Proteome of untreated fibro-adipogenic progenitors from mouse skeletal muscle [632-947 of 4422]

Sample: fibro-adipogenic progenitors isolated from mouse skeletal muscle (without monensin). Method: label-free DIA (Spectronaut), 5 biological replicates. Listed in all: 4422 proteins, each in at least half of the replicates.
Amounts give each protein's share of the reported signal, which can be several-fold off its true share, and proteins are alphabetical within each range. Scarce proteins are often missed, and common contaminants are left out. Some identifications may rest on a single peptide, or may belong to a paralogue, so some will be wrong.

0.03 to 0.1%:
- Aacs
- Abracl
- Acadl
- Adh5
- Adk
- Adrm1
- Adss2
- Ahsa1
- Aldh18a1
- Anxa7
- Aprt
- Arhgap1
- Arpp19
- B2m
- Bzw1
- Cbr1
- Chic2
- Copg1
- Csde1
- Ddb1
- Ddx1
- Decr1
- Dlst
- Dynlrb1
- Eif2a
- Eif3b
- Eif5a
- Erh
- Fbn2
- Fcgrt
- Fdps
- Fh
- Fkbp9
- Gba1
- Glipr2
- Gnpda1
- Gstm2
- H2az1/H2az2
- Hars1
- Hp1bp3
- Idh2
- Impa1
- Impdh2
- Jak1
- Mgp
- Mlec
- Mvp
- Nap1l4
- Npc2
- Npepps
- Ola1
- Oxct1
- P3h1
- Pdgfrb
- Pdlim7
- Pea15
- Phb1
- Pmm2
- Ppic
- Ppid
- Ppp1ca
- Ppp1cb
- Prdx3
- Prep
- Psat1
- Psmd7
- Ptms
- Ptprg
- Rab14
- Rab2a
- Ranbp2
- Rdx
- Rnf214
- Rpl37a
- Rps26
- Rps29
- Scarb2
- Sec23ip
- Sec61g
- Sgta
- Sh3bgrl
- Sh3d19
- Sh3gl1
- Snrpd3
- Snx5
- Sod2
- Steap3
- Sub1
- Suclg1
- Timp1
- Tmed10
- Tmem59
- Tpd52l2
- Tufm
- Uba2
- Ube2i
- Ube2k
- Uggt1
- Usp14
- Vdac3
- Xdh
- Xpnpep1
- Yars1

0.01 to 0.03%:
- Acot7
- Acp2
- Aifm1
- Aimp1
- Akr1b8
- Aldh5a1
- Aldh7a1
- Ank3
- Anxa4
- Ap2b1
- Ap3b1
- Apeh
- Apex1
- Api5
- Arl3
- Arl8b
- Arpc2
- Asah1
- Asns
- Asph
- Atl3
- Atp5if1
- Atp6v1a
- Atp6v1e1
- Atp6v1h
- Bcap31
- Blvrb
- Bsg
- Btf3l4
- Cad
- Camk2d
- Cars1
- Casp3
- Cast
- Cbr3
- Ccdc88a
- Cd47
- Cdv3
- Cfl2
- Chp1
- Clic4
- Cltb
- Col12a1
- Col2a1
- Col5a2
- Col6a1
- Cope
- Copz1
- Coro1b
- Crtap
- Ctnna1
- Ctsl
- Ctsz
- Cyb5b
- Cygb
- Cyp51a1
- Dbn1
- Dbnl
- Ddx21
- Ddx39b
- Ddx3x
- Dhx9
- Dlat
- Dnajb11
- Dpep1
- Dync1li2
- Echs1
- Efemp2
- Efhd2
- Eif2s3x
- Eif3d
- Eif3e
- Eif3f
- Eif3l
- Eif4e
- Eif5
- Elavl1
- Eprs1
- Ergic1
- Esyt2
- Fam162a
- Fkbp11
- Fkbp3
- Fstl1
- Fubp1
- Gatd3
- Gclm
- Glg1
- Glod4
- Gmfb
- Gnb2
- Gnl1
- Gpx7
- Gpx8
- Grpel1
- Gsta4
- Hk1
- Hm13
- Hsd17b12
- Hspa1b/Hspa1a
- Hspb8
- Hspg2
- Hsph1
- Ide
- Impact
- Isg15
- Jam2
- Kars1
- Kif5b
- Lars1
- Lpp
- Lrpap1
- Lta4h
- Lxn
- M6pr
- Matr3
- Mbnl1
- Mbnl2
- Mcfd2
- Me1
- Mesd
- Mmp2
- Mthfd1
- Mydgf
- Myl3
- Myo1c
- Naalad2
- Naxe
- Nbr1
- Ncam1
- Ndrg2
- Ndufv1
- Nenf
- Nono
- Nsf
- Nudcd2
- Ogdh
- Pafah1b1
- Paics
- Pak2
- Palld
- Papss2
- Pck2
- Pcna
- Pdcd5
- Pdlim5
- Pepd
- Pfdn2
- Picalm
- Pitrm1
- Plp2
- Ppil3
- Prdx4
- Psmc6
- Psmd12
- Psmd13
- Psmd2
- Psmd3
- Psmd6
- Ptgr1
- Ptgr3
- Rab21
- Rab9a
- Rangap1
- Rcn2
- Rexo2
- Ripk3
- Rps23
- Rps27l
- Rtcb
- Rtn3
- Sae1
- Samhd1
- Sar1a
- Sarnp
- Sdha
- Sdhb
- Serpine1
- Sfxn3
- Sh3glb1
- Slc1a5
- Snrpd2
- Spr
- Sqstm1
- Ssb
- Ssr3
- Stat1
- Strap
- Stx7
- Sucla2
- Surf4
- Tars1
- Thrap3
- Timm13
- Timp2
- Timp3
- Tnpo1
- Tomm22
- Tuba1c
- Tuba4a
- Ube2l3
- Ube2m
- Ubfd1
- Uchl5
- Ufm1
- Uso1
- Vamp8
- Vps26a
- Vps29
- Vwa5a
- Ykt6
- Zmpste24
- Znfx1